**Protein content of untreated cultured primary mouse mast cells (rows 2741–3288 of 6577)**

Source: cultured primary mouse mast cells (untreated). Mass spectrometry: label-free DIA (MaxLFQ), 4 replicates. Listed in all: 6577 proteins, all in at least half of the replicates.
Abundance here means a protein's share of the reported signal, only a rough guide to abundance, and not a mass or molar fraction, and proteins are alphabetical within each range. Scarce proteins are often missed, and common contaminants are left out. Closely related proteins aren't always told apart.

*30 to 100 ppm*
Abcd3; Acsl5; Adgrg6; Ado; Adprs; Afdn; Afg2a; Aifm1; Akap11; Akap9; Ap3m1; Apip; Armc6.
Atad2b; Atf7ip; Bloc1s4; Brd2; Bzw2; Ccdc12; Ccl2; Ccpg1; Chd3; Chordc1; Commd2; Commd9; Ctnnbl1.
Dctn4; Dennd10; Dennd1c; Dicer1; Dpp9; Dusp23; Dvl2; Eif2ak2; Eif2b4; Eloa; Emilin1; Exosc8; Fip1l1.
Fmo5; Fnbp4; Fut11; Gadd45gip1; Gas7; Gosr2; Gps1; Homer3; Idua; Isca2; Kifc5b; Lamtor2; Lipe.
Lmbrd1; Mcm6; Mettl27; Mob4; Mroh1; Mrpl43; Mrps9; Naa15; Nae1; Nck1; Ncor2; Nipbl; Nln.
Nmi; Nrf1; Nt5dc2; Nubp1; Nubp2; Nudt14; Oga; Ogfod3; Osbpl11; Osbpl7; Otud4; Pc; Pdhb.
Pef1; Pgam5; Phf2; Pip4k2c; Pkn2; Pmpcb; Pold3; Pole3; Polr2c; Pomp; Ppig; Ppp1cb; Ppt2.
Prmt5; Prpf18; Prr12; Psat1; Psd4; Pstpip1; Pwp1; Transmembrane protein C1orf162 homolog (Q3U7U4); Rbm22; Rbm27; Retreg3; Rnaseh2c; Rnf40.
Rpia; Rpp25l; Rprd2; Rps6kb2; Scrib; Serpinb9; Skic8; Smap; Snf8; Spag7; Spire1; Stk25; Stk3.
Stt3a; Stx11; Surf6; Tbc1d15; Tbce; Tcp11l1; Tecpr1; Tm9sf3; Tmprss11b; Tmx2; Tox4; Tsfm; Ttn.
Txndc15; Uap1; Ube2l6; Ube3a; Ufl1; Ufsp2; Vipas39; Wdr46; Yy1; Zfp607b; Zmpste24; Znf593.

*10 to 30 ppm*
1810024B03Rik; Abcb1b; Abcc1; Acap2; Actr1b; Acy1; Acyp2; Adgrg7; Adss2; Aff4; Aida; Akt1; Ankle2; Ankrd46; Apmap.
Arap1; Arfgef2; Arid1b; Arl11; Armc8; Arrb2; Asf1a; Ash2l; Atad3a; Atg7; Atl2; Atrx; Bcap29; Bcas2; Bccip.
Bcl7a; Becn1; Bicd2; Birc6; Bltp3b; Bms1; Bop1; Borcs7; Brix1; Bud13; Bud31; C4b; C77080; Capn5; Card11.
Card19; Cbx5; Ccdc6; Ccdc69; Ccdc90b; Cd59a; Cdca8; Cdh2; Cdk5; Cdk9; Cdkn2aip; Celf1; Cenpb; Cep120; Cep128.
Cep43; Champ1; Chek2; Chrac1; Chtop; Ciao1; Cip2a; Clspn; Cnot1; Cog2; Cog5; Colec12; Copg2; Cpne2; Cracd.
Cracr2a; Crebbp; Crnkl1; Crtc2; Csnk1g3; Ctdp1; Ctps1; Cuedc1; Cul4b; Cul5; Cxxc1; D17h6s53e; Dennd6a; Dhdh; Dhrs11.
Dhrs4; Dhx16; Dhx30; Dlg2; Dmap1; Dnajc13; Dnttip2; Dph2; Dph7; Dpm3; Drg1; Dynlt1; Echdc1; Eci2; Ehbp1l1.
Ehd1; Emc10; Emc7; Epc1; Epg5; Exoc1; Exoc3; Exoc6; Eya3; Fads1; Fam91a1; Fes; Fkbp5; Foxo3; Ftsj3.
Furin; Galnt1; Gclc; Gclm; Gemin5; Gfm1; Ghitm; Glcci1; Gmds; Gnl1; Golga3; Golm1; Gpatch1; Gpatch11; Gpatch8.
Grhpr; Gsk3b; Hagh; Haghl; Hdac5; Heatr3; Hectd3; Herc4; Hltf; Hs2st1; Hspa13; Igfbp5; Imp3; Impdh1; Ing1.
Ino80e; Inpp4b; Ints12; Ipo9; Irf2bp1; Itgb1bp1; Itgb2; Itpr1; Kat7; Kdm3b; Khdc4; Kif1b; Kin; Klhdc4; Knl1.
Kpna6; Ldah; Letm1; Limd1; Lrrc20; Luzp1; Mad1l1; Man1a2; Manba; Map2k3; Mapk7; Mapkapk2; Maz; Mboat7; Med30.
Micu2; Mitd1; Mmtag2; Mpp1; Mre11; Mrpl17; Mrpl4; Mrpl55; Mrpl9; Mrps22; Mrps6; Mrtfa; Msi2; Msto1; Mta3.
Mtor; Mvd; Naa35; Naa40; Ncbp1; Ndc1; Ndufb11; Ndufc2; Ndufv1; Nedd9; Nfkb1; Nfkbib; Nfyb; Nisch; Nktr.
Nle1; Nmnat1; Nol8; Npepl1; Nt5c2; Nt5dc1; Nup205; Nup43; Nvl; Nxf1; Opa1; Osgep; Pafah2; Paip1; Parg.
Paxbp1; Pbxip1; Pcnt; Pdcd2; Pelp1; Pex39; Pfkfb2; Pgm1; Phf23; Phip; Pi4kb; Pip4k2b; Pip4p2; Plaur; Plekhf2.
Pls3; Pml; Polr1g; Polr2a; Polr2j; Ppa2; Ppfia1; Ppfibp2; Ppil2; Ppp2cb; Ppp2r5c; Ppp2r5d; Ppp2r5e; Ppt1; Praf2.
Prc1; Prcc; Preb; Prpf31; Prpf6; Prps2; Psmb5; Pter; Ptges2; Ptpn23; Ptprcap; Ptprj; Pum2; Splicing factor C9orf78 homolog (Q3TQI7); UPF0449 protein C19orf25 homolog (Q9D7E4).
Qrich1; Rab3gap1; Rab4a; Rad51ap1; Ralbp1; Ralgapa1; Rap1gap2; Rap1gds1; Rapgef1; Rasa1; Rb1; Rb1cc1; Rbm28; Rbm33; Rbm5.
Rbm6; Relch; Reps1; Retreg2; Rex1bd; Rictor; Rida; Riok1; Rlim; Rnaseh1; Rnaseh2a; Rnf113a2; Rnf149; Rnf7; Rpa3.
Rpap3; Rps6kb1; Rrp1; Rrp1b; Rsl1d1; Rsrc2; Rusc1; Samd9l; Samm50; Sbds; Scaf11; Scyl1; Sdf2; Sdhaf4; Senp3.
Sf3a2; Sf3b4; Sh3bp1; Sh3bp5l; Slc12a6; Slc25a10; Slc27a4; Slc36a1; Slc38a10; Slc4a1ap; Slc4a2; Smarcc1; Smarcd2; Smg6; Sms.
Smu1; Snw1; Snx27; Src; Ssh1; Ssh2; Ssu72; Stam2; Stat6; Stk38; Stk39; Stmn2; Strn4; Stx6; Stxbp1.
Suclg1; Suclg2; Tapbp; Tbc1d2; Tet1; Tex2; Tfip11; Tgfbr2; Thyn1; Tm9sf1; Tmem205; Tmem263; Tmsb4x; Tp53bp1; Trappc6b.
Triap1; Trim56; Trip4; Tsc2; Tsc22d2; Tsr1; Ttc27; Ttf2; Uba6; Ube2g1; Ublcp1; Ubr4; Ubxn7; Unc119; Unk.
Urm1; Urod; Usf2; Usp16; Usp19; Usp25; Usp4; Usp8; Vma12; Vps39; Vps41; Vps72; Vrk2; Wbp2; Wdfy4.
Wdr77; Xpo4; Xrn1; Yipf5; Yme1l1; Yrdc; Ythdc2; Zdhhc20; Zfr; Zfyve16; Zfyve19; Znf219; Znf511; Znf622; Zng1.
Znrd2.